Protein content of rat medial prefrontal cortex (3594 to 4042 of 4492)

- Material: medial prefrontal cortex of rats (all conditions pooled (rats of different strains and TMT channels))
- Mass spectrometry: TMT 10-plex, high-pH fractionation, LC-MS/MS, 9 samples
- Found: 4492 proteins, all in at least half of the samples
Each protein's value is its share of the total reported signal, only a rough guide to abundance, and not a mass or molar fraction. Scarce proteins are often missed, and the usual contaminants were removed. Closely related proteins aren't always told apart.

| gene name | protein | amount (ppm) |
| --- | --- | --- |
| Cog4 | Conserved oligomeric Golgi complex subunit 4 | 13 |
| C10h17orf75 | Similar to human chromosome 17 open reading frame 75 | 13 |
| Gabra4 | Gamma-aminobutyric acid receptor subunit alpha-4 | 13 |
| Arnt2 | Aryl hydrocarbon receptor nuclear translocator 2 | 13 |
| Gde1 | Glycerophosphodiester phosphodiesterase 1 | 13 |
| Cyp2d4/Cyp2d3/Cyp2d10/… | Cytochrome P450 2D4 | 13 |
| Csmd2 | CUB and Sushi multiple domains 2 | 13 |
| Serpinb9 |  | 12 |
| Rufy1 | RUN and FYVE domain-containing protein 1 | 12 |
| Fbxo6 | F-box only protein 6 | 12 |
| Get1 | Guided entry of tail-anchored proteins factor 1 | 12 |
| Adhfe1 | Hydroxyacid-oxoacid transhydrogenase, mitochondrial | 12 |
| Gpc6 | Glypican 6 | 12 |
| Tbr1 | T-box brain transcription factor 1 | 12 |
| Nars2 | asparagine--tRNA ligase | 12 |
| Eif3k | Eukaryotic translation initiation factor 3 subunit K | 12 |
| S100a1 | Protein S100-A1 | 12 |
| Rock1 | Rho-associated protein kinase 1 | 12 |
| Hs1bp3 | HCLS1-binding protein 3 | 12 |
| Pnkd | PNKD metallo-beta-lactamase domain containing | 12 |
| Nrip2 |  | 12 |
| Fam234b | Protein FAM234B | 12 |
| Nup210 | Nuclear pore membrane glycoprotein 210 | 12 |
| Erbin | Erbb2 interacting protein | 12 |
| Nanp | N-acylneuraminate-9-phosphatase | 12 |
| Arih1 | E3 ubiquitin-protein ligase ARIH1 | 12 |
| Dock9 | Dedicator of cytokinesis 9 | 12 |
| Tp53rkb | non-specific serine/threonine protein kinase | 12 |
| Apex1 | DNA repair nuclease/redox regulator APEX1 | 12 |
| Mpi | Mannose-6-phosphate isomerase | 12 |
| Vamp4 | Vesicle-associated membrane protein 4 | 12 |
| RGD1560784 |  | 12 |
| Srm | Spermidine synthase | 12 |
| Grk5 | G protein-coupled receptor kinase 5 | 12 |
| Prr36 | Proline rich 36 | 12 |
| Asph | Aspartyl/asparaginyl beta-hydroxylase | 12 |
| Fam241b | Family with sequence similarity 241 member B, pseudogene 1 | 12 |
| Elavl4 | ELAV-like protein 4 | 12 |
| Vldlr | Very low-density lipoprotein receptor | 12 |
| Top2a | DNA topoisomerase 2-alpha | 12 |
| Chtop | Chromatin target of PRMT1 protein | 12 |
| Enpep | Glutamyl aminopeptidase | 12 |
| Tbc1d17 |  | 12 |
| Crabp2 | Cellular retinoic acid-binding protein 2 | 12 |
| Tmed9 | Transmembrane emp24 domain-containing protein 9 | 12 |
| Hcn1 | Potassium/sodium hyperpolarization-activated cyclic nucleotide-gated channel 1 | 12 |
| Trim33 | E3 ubiquitin-protein ligase TRIM33 | 12 |
| Cbx3 | Chromobox 3 | 12 |
| Cpne9 | Copine-9 | 12 |
| Actc1/Acta2/Actg2/… | Actin, alpha cardiac muscle 1 | 12 |
| Rnf141 | RING finger protein 141 | 12 |
| Mindy2 | Ubiquitin carboxyl-terminal hydrolase | 12 |
| Hace1 | E3 ubiquitin-protein ligase HACE1 | 12 |
| Ppih | Peptidyl-prolyl cis-trans isomerase | 12 |
| Tph2 | Tryptophan 5-hydroxylase 2 | 12 |
| Efl1 | Elongation factor-like GTPase 1 | 12 |
| Gstt3 |  | 12 |
| Dynlrb1 | Dynein light chain roadblock-type 1 | 12 |
| Slc38a3 | Sodium-coupled neutral amino acid transporter 3 | 12 |
| Stk38l | non-specific serine/threonine protein kinase | 12 |
| Ksr1 | non-specific serine/threonine protein kinase | 12 |
| Naf1 | H/ACA ribonucleoprotein complex non-core subunit NAF1 | 12 |
| Scfd2 | Sec1 family domain containing 2 | 12 |
| Ttc9c | Tetratricopeptide repeat protein 9C | 12 |
| Gfod1 |  | 12 |
| Skic2 | SKI2 subunit of superkiller complex | 12 |
| Paf1 | RNA polymerase II-associated factor 1 homolog | 12 |
| Rbm6 | RNA binding motif protein 6 | 12 |
| LOC691056 | 5E5 antigen | 12 |
| Bax | Apoptosis regulator BAX | 12 |
| Gramd1b | GRAM domain containing 1B | 11 |
| Abca2 | ATP-binding cassette sub-family A member 2 | 11 |
| Hspa14 | Heat shock 70 kDa protein 14 | 11 |
| Cops7b | COP9 signalosome subunit 7B | 11 |
| Xiap | E3 ubiquitin-protein ligase XIAP | 11 |
| Btf3l4 | Transcription factor BTF3 | 11 |
| Fyttd1 | UAP56-interacting factor | 11 |
| Mlip | Muscular LMNA-interacting protein | 11 |
| Gbp2 | Guanylate-binding protein 2 | 11 |
| Snapin | SNARE-associated protein Snapin | 11 |
| Fen1 | Flap endonuclease 1 | 11 |
| Kcnc1 | Voltage-gated potassium channel KCNC1 | 11 |
| Sbf2 | LOC691036 protein | 11 |
| Pisd | Phosphatidylserine decarboxylase proenzyme, mitochondrial | 11 |
| Gprin3 |  | 11 |
| A0A0G2JVG3 | Pyruvate kinase | 11 |
| Ppp4r2 | Protein phosphatase 4, regulatory subunit 2 | 11 |
| Vipas39 | Spermatogenesis-defective protein 39 homolog | 11 |
| AABR07034438.1 | UBX domain-containing protein 7 | 11 |
| Lactb | Serine beta-lactamase-like protein LACTB, mitochondrial | 11 |
| Vps25 | Vacuolar protein-sorting-associated protein 25 | 11 |
| Asah2 | Neutral ceramidase | 11 |
| Rtn4r | Reticulon-4 receptor | 11 |
| Slc9a1 | Sodium/hydrogen exchanger 1 | 11 |
| Palm3 | Paralemmin 3 | 11 |
| Dcaf7 |  | 11 |
| Stk4 | Serine/threonine-protein kinase 4 | 11 |
| Ptpn3 | Tyrosine-protein phosphatase non-receptor type | 11 |
| Tcf25 | Transcription factor 25 | 11 |
| Vps26c | Vacuolar protein sorting-associated protein 26C | 11 |
| Dpy19l1 | Protein C-mannosyl-transferase DPY19L1 | 11 |
| Apip | Methylthioribulose-1-phosphate dehydratase | 11 |
| Ranbp6 | Ran-binding protein 6 | 11 |
| Fam169a | Family with sequence similarity 169, member A | 11 |
| Inpp5d | Phosphatidylinositol 3,4,5-trisphosphate 5-phosphatase 1 | 11 |
| Entpd3 | Ectonucleoside triphosphate diphosphohydrolase 3 | 11 |
| Ablim3 | Actin binding LIM protein family, member 3 | 11 |
| Ptpdc1 |  | 11 |
| Ca10 |  | 11 |
| Aup1 | Lipid droplet-regulating VLDL assembly factor AUP1 | 11 |
| Bcas2 | Pre-mRNA-splicing factor SPF27 | 11 |
| Gria4 | Glutamate receptor 4 | 11 |
| Mrps26 | Small ribosomal subunit protein mS26 | 11 |
| Pdf | Peptide deformylase | 11 |
| Ciao1 | Probable cytosolic iron-sulfur protein assembly protein CIAO1 | 11 |
| Zdhhc17 | Palmitoyltransferase ZDHHC17 | 11 |
| Gldc | Glycine cleavage system P protein | 11 |
| Atrn | Attractin | 11 |
| Nsdhl | Sterol-4-alpha-carboxylate 3-dehydrogenase, decarboxylating | 11 |
| Mrpl21 | Large ribosomal subunit protein bL21m | 11 |
| Tapt1 |  | 11 |
| H1f2 | H1.2 linker histone, cluster member | 11 |
| Lrrfip2 | Leucine-rich repeat flightless-interacting protein 2 | 11 |
| Hax1 | HCLS1-associated protein X-1 | 11 |
| Pdcd4 | Programmed cell death protein 4 | 11 |
| Slc4a1ap | Solute carrier family 4 member 1 adaptor protein | 11 |
| Ilf2 | Interleukin enhancer-binding factor 2 | 11 |
| Eefsec | Eukaryotic elongation factor, selenocysteine-tRNA-specific | 11 |
| Dmap1 | DNA methyltransferase 1-associated protein 1 | 11 |
| Srrm1 | Serine/arginine repetitive matrix protein 1 | 11 |
| Renbp | N-acylglucosamine 2-epimerase | 11 |
| Rab30 | RAB30, member RAS onco family | 11 |
| Eif2ak2 | Interferon-induced, double-stranded RNA-activated protein kinase | 11 |
| Phldb1 | Pleckstrin homology-like domain family B member 1 | 11 |
| Islr2 | Immunoglobulin superfamily containing leucine-rich repeat protein 2 | 11 |
| Xpr1 | Solute carrier family 53 member 1 | 11 |
| Elfn1 | Extracellular leucine-rich repeat and fibronectin type III domain containing 1 | 11 |
| Pdzd11 | PDZ domain containing 11 (Predicted), isoform CRA_c | 11 |
| Rac3 | Rac family small GTPase 3 | 11 |
| Fcho2 | F-BAR domain only protein 2 | 11 |
| Prpf31 | U4/U6 small nuclear ribonucleoprotein Prp31 | 11 |
| Tmem109 | Voltage-gated monoatomic cation channel TMEM109 | 11 |
| Ostf1 | Osteoclast-stimulating factor 1 | 11 |
| Mcf2l | Guanine nucleotide exchange factor DBS | 11 |
| Adgrl2 | Adhesion G protein-coupled receptor L2 | 11 |
| Wasf2 |  | 11 |
| Tm9sf4 | Transmembrane 9 superfamily member 4 | 11 |
| Tra2a | Transformer-2 protein homolog alpha | 11 |
| Rab3d | GTP-binding protein Rab-3D | 11 |
| Stx8 | Syntaxin-8 | 11 |
| Amot | Angiomotin | 11 |
| Rps23 | Small ribosomal subunit protein uS12 | 11 |
| Gmpr | GMP reductase 1 | 11 |
| Plcd3 | Phosphoinositide phospholipase C | 11 |
| Ankrd17 | Ankyrin repeat domain-containing protein 17 | 11 |
| Sncb | Beta-synuclein | 11 |
| Man2c1 | Alpha-mannosidase 2C1 | 11 |
| Ergic3 | Endoplasmic reticulum-Golgi intermediate compartment protein | 11 |
| Gnl3 | Guanine nucleotide-binding protein-like 3 | 11 |
| Tmem126a | Transmembrane protein 126A | 10 |
| Plbd2 | Putative phospholipase B-like 2 | 10 |
| Gigyf2 | GRB10 interacting GYF protein 2 | 10 |
| Mrpl13 | Mitochondrial ribosomal protein L13 | 10 |
| Cd82 | CD82 antigen | 10 |
| Jph4 | Junctophilin-4 | 10 |
| Gpcpd1 | Glycerophosphocholine phosphodiesterase GPCPD1 | 10 |
| Grik2 | Glutamate receptor ionotropic, kainate 2 | 10 |
| Atrx | Transcriptional regulator ATRX | 10 |
| Hm13 | MCTS family member 2 | 10 |
| G3bp1 | Ras GTPase-activating protein-binding protein 1 | 10 |
| Gabrd | Gamma-aminobutyric acid receptor subunit delta | 10 |
| Parva | Alpha-parvin | 10 |
| Arhgef11 | Rho guanine nucleotide exchange factor 11 | 10 |
| Arl6 | ADP-ribosylation factor-like protein 6 | 10 |
| Gadd45gip1 | Large ribosomal subunit protein mL64 | 10 |
| Glyr1 | Cytokine-like nuclear factor N-PAC | 10 |
| Lamb1 | Laminin subunit beta-1 | 10 |
| M0R970 |  | 10 |
| Abca8a | ATP-binding cassette, subfamily A (ABC1), member 8a | 10 |
| Commd6 | COMM domain-containing protein 6 | 10 |
| Gm2a | GM2 ganglioside activator | 10 |
| Fbxo22 | F-box protein 22 | 10 |
| Cpped1 | Serine/threonine-protein phosphatase CPPED1 | 10 |
| Tbc1d15 | TBC1 domain family, member 15 | 10 |
| Gnai3 | Guanine nucleotide-binding protein G(i) subunit alpha-3 | 10 |
| Diablo | Diablo IAP-binding mitochondrial protein | 10 |
| Sec11a | Signal peptidase complex catalytic subunit SEC11A | 10 |
| Spock2 | SPARC/osteonectin, cwcv and kazal like domains proteoglycan 2 | 10 |
| Rtkn | Rhotekin | 10 |
| Fam177a1 |  | 10 |
| Map2k2 | Dual specificity mitogen-activated protein kinase kinase 2 | 10 |
| Cfap36 | Cilia- and flagella-associated protein 36 | 10 |
| Snta1 | Alpha-1-syntrophin | 10 |
| Mpped2 | Metallophosphoesterase MPPED2 | 10 |
| Glrx | Glutaredoxin-1 | 10 |
| Mrpl16 | Large ribosomal subunit protein uL16m | 9.9 |
| Armc1 | Armadillo repeat-containing protein 1 | 9.9 |
| Itih4 | Inter-alpha-trypsin inhibitor heavy chain 4 | 9.9 |
| Mvk | Mevalonate kinase | 9.8 |
| Gatad2b | GATA zinc finger domain containing 2B | 9.8 |
| Mrpl43 | Large ribosomal subunit protein mL43 | 9.8 |
| A0A0G2K9D7 |  | 9.8 |
| Kcna3 | Potassium voltage-gated channel subfamily A member 3 | 9.8 |
| Aamdc | Mth938 domain-containing protein | 9.8 |
| Cbr4 | 3-oxoacyl-[acyl-carrier-protein] reductase | 9.8 |
| Zfyve28 | Lateral signaling target protein 2 homolog | 9.8 |
| Sh2d5 | SH2 domain containing 5 | 9.7 |
| Ddx23 | RNA helicase | 9.7 |
| Ptar1 | Protein prenyltransferase alpha subunit repeat containing 1 | 9.7 |
| Fam117b | Family with sequence similarity 117, member B | 9.7 |
| Srsf5 | Serine/arginine-rich splicing factor 5 | 9.7 |
| Hdac1 | Histone deacetylase 1 | 9.7 |
| Atp5mg | ATP synthase F(0) complex subunit g, mitochondrial | 9.6 |
| Mapk9 | Mitogen-activated protein kinase 9 | 9.6 |
| Tbk1 | Serine/threonine-protein kinase TBK1 | 9.6 |
| Cfap20 | Cilia and flagella associated protein 20 | 9.6 |
| Fkbp15 | Peptidyl-prolyl cis-trans isomerase | 9.6 |
| Stat2 | Signal transducer and activator of transcription | 9.6 |
| Pgs1 | CDP-diacylglycerol--glycerol-3-phosphate 3-phosphatidyltransferase | 9.6 |
| Camk1 | Calcium/calmodulin-dependent protein kinase type 1 | 9.6 |
| Bphl | Biphenyl hydrolase-like (Serine hydrolase) | 9.6 |
| Apc | Adenomatous polyposis coli protein | 9.5 |
| Mrps18b | Small ribosomal subunit protein mS40 | 9.5 |
| Ythdf3 | YTH domain-containing family protein | 9.5 |
| Agps | Alkyldihydroxyacetonephosphate synthase, peroxisomal | 9.5 |
| Chid1 | Chitinase domain-containing protein 1 | 9.5 |
| Arhgap33 | Rho GTPase-activating protein 33 | 9.5 |
| Ubr1 | E3 ubiquitin-protein ligase | 9.4 |
| Plekhm2 | Pleckstrin homology domain-containing family M member 2 | 9.4 |
| R3hdm1 | R3H domain containing 1 | 9.4 |
| Klhl11 | Kelch-like protein 11 | 9.4 |
| Arpc5l | Actin-related protein 2/3 complex subunit 5-like protein | 9.4 |
| Rps6ka1 | Ribosomal protein S6 kinase alpha-1 | 9.4 |
| Vps35l | VPS35 endosomal protein-sorting factor-like | 9.4 |
| Reep6 | Receptor expression-enhancing protein 6 | 9.4 |
| Prodh | Proline dehydrogenase | 9.4 |
| Smarcd1 | SWI/SNF related, matrix associated, actin dependent regulator of chromatin, subfamily d, member 1 | 9.3 |
| Mon1a | Vacuolar fusion protein MON1 homolog | 9.3 |
| Abcb10 | ATP-binding cassette sub-family B member 10, mitochondrial | 9.3 |
| Ppp2r5b | Serine/threonine-protein phosphatase 2A 56 kDa regulatory subunit beta isoform | 9.2 |
| Tex2 | Testis expressed 2 | 9.2 |
| Cptp | Ceramide-1-phosphate transfer protein | 9.2 |
| Spry2 | Protein sprouty homolog 2 | 9.2 |
| Wbp11 | WW domain-binding protein 11 | 9.2 |
| Gemin5 | Gem-associated protein 5 | 9.2 |
| Fam168a | Family with sequence similarity 168, member A | 9.2 |
| Edc3 | Enhancer of mRNA-decapping protein 3 | 9.2 |
| Ppfia4 | Liprin-alpha-4 | 9.2 |
| Mtmr12 | Myotubularin-related protein 12 | 9.2 |
| Bpnt2 | Golgi-resident adenosine 3',5'-bisphosphate 3'-phosphatase | 9.2 |
| Snf8 | Vacuolar-sorting protein SNF8 | 9.2 |
| L3hypdh |  | 9.2 |
| Slirp | SRA stem-loop-interacting RNA-binding protein, mitochondrial | 9.2 |
| Msto1 | Protein misato homolog 1 | 9.1 |
| Iba57 | Iron-sulfur cluster assembly factor IBA57, mitochondrial | 9.1 |
| Ano10 | Anoctamin | 9.1 |
| C9orf72 | Guanine nucleotide exchange factor C9orf72 homolog | 9.1 |
| Nae1 | NEDD8-activating enzyme E1 regulatory subunit | 9 |
| Sf3b6 | Splicing factor 3B, subunit 6 | 9 |
| Pde12 | 2',5'-phosphodiesterase 12 | 9 |
| Washc4 | WASH complex subunit 4 | 9 |
| Kifap3 | Kinesin-associated protein 3 | 9 |
| Golm2 | Protein GOLM2 | 8.9 |
| Slc4a8 | Electroneutral sodium bicarbonate exchanger 1 | 8.9 |
| Tra2b | Transformer-2 protein homolog beta | 8.9 |
| Ssbp3 | Single-stranded DNA-binding protein 3 | 8.9 |
| Arfip1 | Arfaptin-1 | 8.9 |
| Selenof | Selenoprotein F | 8.9 |
| Armh3 | Armadillo-like helical domain containing 3 | 8.9 |
| Ogfod1 | Prolyl 3-hydroxylase OGFOD1 | 8.9 |
| RGD1302996 | Uncharacterized protein C6orf136 homolog | 8.9 |
| Rtf1 | Rtf1, Paf1/RNA polymerase II complex component, homolog (S. cerevisiae) | 8.8 |
| Elapor2 | Endosome-lysosome associated apoptosis and autophagy regulator family member 2 | 8.8 |
| Dnajc3 | DnaJ homolog subfamily C member 3 | 8.8 |
| Daglb | Diacylglycerol lipase-beta | 8.8 |
| Tnpo2 | Transportin 2 | 8.8 |
| Cmtm4 | CKLF-like MARVEL transmembrane domain containing 4 | 8.8 |
| Sh3bp1 | SH3 domain-binding protein 1 | 8.8 |
| Pnck | Calcium/calmodulin-dependent protein kinase type 1B | 8.8 |
| Kng1l1 | T-kininogen 2 | 8.7 |
| Mrps35 | Mitochondrial ribosomal protein S35 | 8.7 |
| Eif2b4 | Translation initiation factor eIF2B subunit delta | 8.7 |
| Cert1 | Ceramide transfer protein | 8.7 |
| Ppm1f | Protein phosphatase 1F | 8.7 |
| Son | SON DNA and RNA binding protein | 8.7 |
| Daam2 | Dishevelled associated activator of morphogenesis 2 | 8.7 |
| Vps4b | vesicle-fusing ATPase | 8.7 |
| Nt5c2 | Cytosolic purine 5'-nucleotidase | 8.7 |
| Pbxip1 | Pre-B-cell leukemia transcription factor-interacting protein 1 | 8.7 |
| Kif3c | Kinesin-like protein KIF3C | 8.7 |
| Syap1 | Synapse-associated protein 1 | 8.7 |
| Rbm4b | RNA-binding protein 4B | 8.6 |
| Pex3 | Peroxisomal biogenesis factor 3 | 8.6 |
| Pde4a | 3',5'-cyclic-AMP phosphodiesterase 4A | 8.6 |
| Cstf3 | Cleavage stimulation factor subunit 3 | 8.6 |
| Tmeff2 | Transmembrane protein with EGF-like and two follistatin-like domains 2 | 8.6 |
| Zfp483 |  | 8.6 |
| Mrpl2 | Large ribosomal subunit protein uL2m | 8.6 |
| Mboat7 | Leukocyte receptor cluster member 4 | 8.5 |
| Tubgcp2 |  | 8.5 |
| Cgref1 | Cell growth regulator with EF hand domain protein 1 | 8.5 |
| Fam98b | Family with sequence similarity 98, member B | 8.5 |
| Zw10 | Centromere/kinetochore protein zw10 homolog | 8.5 |
| Naa30 | N-alpha-acetyltransferase 30 | 8.5 |
| Cnot2 | CCR4-NOT transcription complex subunit 2 | 8.5 |
| Grb10 | Growth factor receptor-bound protein 10 | 8.5 |
| Trappc4 | Trafficking protein particle complex subunit 4 | 8.5 |
| Vasp | Vasodilator-stimulated phosphoprotein | 8.4 |
| Nrbp1 | Nuclear receptor-binding protein | 8.4 |
| Lhpp | Phospholysine phosphohistidine inorganic pyrophosphate phosphatase | 8.4 |
| Scfd1 | Sec1 family domain-containing protein 1 | 8.4 |
| Mrps30 | Mitochondrial ribosomal protein S30 | 8.4 |
| Map3k5 | mitogen-activated protein kinase kinase kinase | 8.3 |
| A0A0G2JSQ4 |  | 8.3 |
| Rab9a | Ras-related protein Rab-9A | 8.3 |
| Pyroxd2 | Pyridine nucleotide-disulfide oxidoreductase domain-containing protein 2 | 8.3 |
| Pik3cb | Phosphatidylinositol 4,5-bisphosphate 3-kinase catalytic subunit beta isoform | 8.3 |
| Otud6b | ubiquitinyl hydrolase 1 | 8.3 |
| Slc27a3 | long-chain-fatty-acid--CoA ligase | 8.2 |
| Lss | Lanosterol synthase | 8.2 |
| Marchf5 | E3 ubiquitin-protein ligase MARCHF5 | 8.2 |
| Ankrd49 | Ankrd49 protein | 8.2 |
| Aagab | Alpha- and gamma-adaptin-binding protein p34 | 8.2 |
| Pex14 | Peroxisomal membrane protein PEX14 | 8.2 |
| Foxred1 | FAD-dependent oxidoreductase domain-containing protein 1 | 8.2 |
| Siae | Sialate O-acetylesterase | 8.2 |
| Tpgs1 | Tubulin polyglutamylase complex subunit 1 | 8.1 |
| Inpp5j | Phosphatidylinositol 4,5-bisphosphate 5-phosphatase A | 8.1 |
| Nprl3 | GATOR complex protein NPRL3 | 8.1 |
| Slc23a2 | Solute carrier family 23 member 2 | 8.1 |
| Golga1 | Golgin subfamily A member 1 | 8.1 |
| Snx16 | Sorting nexin-16 | 8.1 |
| Map7 | Microtubule-associated protein 7 | 8.1 |
| Rprd1a | Regulation of nuclear pre-mRNA domain-containing protein 1A | 8.1 |
| Gtf2h2 | General transcription factor IIH subunit 2 | 8.1 |
| Me2 | Malic enzyme | 8.1 |
| Exd2 | Exonuclease 3'-5' domain-containing protein 2 | 8.1 |
| Adissp | Adipose-secreted signaling protein | 8 |
| Rrm1 | Ribonucleoside-diphosphate reductase | 8 |
| Nhsl1 | NHS-like 1 | 8 |
| Ufl1 | E3 UFM1-protein ligase 1 | 8 |
| Fcsk | Fucose kinase | 8 |
| Coq3 | Ubiquinone biosynthesis O-methyltransferase, mitochondrial | 8 |
| Luc7l2 | RNA-binding protein Luc7-like | 8 |
| Q6AXM9 | RNA ligase 1 | 8 |
| Ubl7 | Ubiquitin-like protein 7 | 8 |
| Hnrnpf | Heterogeneous nuclear ribonucleoprotein F | 7.9 |
| Hsdl1 | Inactive hydroxysteroid dehydrogenase-like protein 1 | 7.9 |
| Ap3s2 | Adaptor related protein complex 3 subunit sigma 2 | 7.9 |
| Rhbdd2 | Rhomboid domain containing 2 | 7.9 |
| Maea | E3 ubiquitin-protein transferase MAEA | 7.9 |
| Grsf1 | G-rich sequence factor 1 | 7.9 |
| Ckm | Creatine kinase M-type | 7.9 |
| Snrnp40 | U5 small nuclear ribonucleoprotein 40 kDa protein | 7.8 |
| Scn3b | Sodium channel regulatory subunit beta-3 | 7.8 |
| Igsf3 | Immunoglobulin superfamily, member 3 | 7.8 |
| Pym1 | PYM homolog 1, exon junction complex associated factor | 7.8 |
| Chrm1 | Muscarinic acetylcholine receptor M1 | 7.8 |
| Acbd6 | Acyl-CoA-binding domain-containing protein 6 | 7.8 |
| Pip4p1 | Type 1 phosphatidylinositol 4,5-bisphosphate 4-phosphatase | 7.7 |
| Hmgb3 | High mobility group protein B3 | 7.7 |
| Ddrgk1 | DDRGK domain-containing protein 1 | 7.7 |
| Abcd2 | ATP-binding cassette sub-family D member 2 | 7.7 |
| C1h19orf12 | Similar to human chromosome 19 open reading frame 12 | 7.7 |
| Ears2 | Nondiscriminating glutamyl-tRNA synthetase EARS2, mitochondrial | 7.7 |
| Palld | Palladin | 7.7 |
| Hk2 | Hexokinase-2 | 7.7 |
| Bud31 | Protein BUD31 homolog | 7.7 |
| Stau2 | Double-stranded RNA-binding protein Staufen homolog 2 | 7.7 |
| Akt1s1 | AKT1 substrate 1 | 7.7 |
| Clmn | Calmin | 7.7 |
| Ap4m1 | AP-4 complex subunit mu-1 | 7.7 |
| Ambp | Protein AMBP | 7.7 |
| Kifc2 | Kinesin-like protein | 7.6 |
| Sult1a1 | Sulfotransferase 1A1 | 7.6 |
| Sidt1 | SID1 transmembrane family member 1 | 7.6 |
| Mug1 | Murinoglobulin-1 | 7.6 |
| Ubqln1 | Ubiquilin-1 | 7.6 |
| Xrcc1 | DNA repair protein XRCC1 | 7.6 |
| Crbn | Protein cereblon | 7.6 |
| Pja2 | E3 ubiquitin-protein ligase Praja-2 | 7.6 |
| Coa5 |  | 7.5 |
| Lamtor1 | Ragulator complex protein LAMTOR1 | 7.5 |
| Fem1b | Protein fem-1 homolog B | 7.5 |
| Cnst | Consortin, connexin sorting protein | 7.5 |
| Xrcc5 | X-ray repair cross-complementing protein 5 | 7.5 |
| Extl2 | Exostosin-like 2 | 7.5 |
| Elac2 | Zinc phosphodiesterase ELAC protein 2 | 7.5 |
| Tbc1d10a | TBC1 domain family, member 10a | 7.5 |
| Ufm1 | Ubiquitin-fold modifier 1 | 7.5 |
| Wdr41 |  | 7.5 |
| Acsl5 | Long-chain-fatty-acid--CoA ligase 5 | 7.4 |
| Mtus2 | RGD1562533 protein | 7.4 |
| Unc5c | Netrin receptor UNC5C | 7.4 |
| Zpr1 | Zinc finger protein ZPR1 | 7.4 |
| Wdr54 | WD repeat domain 54 | 7.4 |
| Chat | Choline O-acetyltransferase | 7.4 |
| Nek7 | Serine/threonine-protein kinase Nek7 | 7.4 |
| Nacc2 | Nucleus accumbens-associated protein 2 | 7.4 |
| G6pc |  | 7.3 |
| Atp2c1 | Calcium-transporting ATPase type 2C member 1 | 7.3 |
| Efr3a | Protein EFR3 homolog A | 7.3 |
| Map4k4 | non-specific serine/threonine protein kinase | 7.3 |
| Elp6 | Elongator complex protein 6 | 7.3 |
| Dyrk1a | Dual specificity tyrosine-phosphorylation-regulated kinase 1A | 7.3 |
| Elp5 | Elongator complex protein 5 | 7.2 |
| Ttpal | Alpha tocopherol transfer protein like | 7.2 |
| Ptrhd1 | peptidyl-tRNA hydrolase | 7.2 |
| Dhrs1 | Dehydrogenase/reductase SDR family member 1 | 7.2 |
| Rpe | ribulose-phosphate 3-epimerase | 7.2 |
| Kank4 | KN motif and ankyrin repeat domains 4 | 7.2 |
| Cwf19l1 | CWF19-like protein 1 | 7.2 |
| Slitrk3 | SLIT and NTRK-like family, member 3 | 7.2 |
| Abcc8 | ATP-binding cassette sub-family C member 8 | 7.2 |
| Xdh/Aox2 | Xanthine dehydrogenase/oxidase | 7.1 |
| Akt2 | RAC-beta serine/threonine-protein kinase | 7.1 |
| Mrpl41 | Large ribosomal subunit protein mL41 | 7.1 |
| Stard10 | StAR-related lipid transfer domain containing 10 | 7.1 |
| Preb | Guanine nucleotide-exchange factor SEC12 | 7.1 |
| Cstf2 | Cleavage stimulation factor subunit 2 | 7.1 |
| Papss1 | 3'-phosphoadenosine 5'-phosphosulfate synthase 1 | 7.1 |
| Gramd1a | Protein Aster-A | 7.1 |
| Cenpf | Centromere protein F | 7.1 |
| Btbd17 | BTB domain containing 17 | 7.1 |
| Necap2 | Adaptin ear-binding coat-associated protein 2 | 7 |
| Sh3pxd2a |  | 7 |
| Mrpl3 | Large ribosomal subunit protein uL3m | 7 |
| Tgfbrap1 | Transforming growth factor, beta receptor associated protein 1 | 7 |
| Ctsa |  | 7 |
| Clptm1 |  | 7 |
| Arhgap12 | Rho GTPase-activating protein 12 | 7 |
| Slc44a1 | Choline transporter-like protein | 7 |
| Aldh1a2 | Retinal dehydrogenase 2 | 6.9 |
| Atg9a | Autophagy-related protein 9A | 6.9 |
| Psmg1 | Proteasome assembly chaperone 1 | 6.9 |
| Kbtbd2 | Kelch repeat and BTB domain containing 2 | 6.9 |
| Pir | Pirin | 6.9 |
| Svop | Synaptic vesicle 2-related protein | 6.9 |
| Cep131 | Centrosomal protein 131 | 6.9 |
| Ngly1 | Peptide-N(4)-(N-acetyl-beta-glucosaminyl)asparagine amidase | 6.9 |
| Lurap1 | Leucine rich adaptor protein 1 | 6.8 |
| Csmd1 | CUB and Sushi multiple domains 1 | 6.8 |
| Tenm3 | Teneurin-3 | 6.8 |
| Prp4k | Serine/threonine-protein kinase PRP4 homolog | 6.8 |
| Nasp | Nuclear autoantigenic sperm protein | 6.8 |
| Gls2 | Glutaminase liver isoform, mitochondrial | 6.8 |
| Slc24a2 | Sodium/potassium/calcium exchanger 2 | 6.7 |
| Abhd1 | Protein ABHD1 | 6.7 |
| Klhl22 | Kelch-like protein 22 | 6.7 |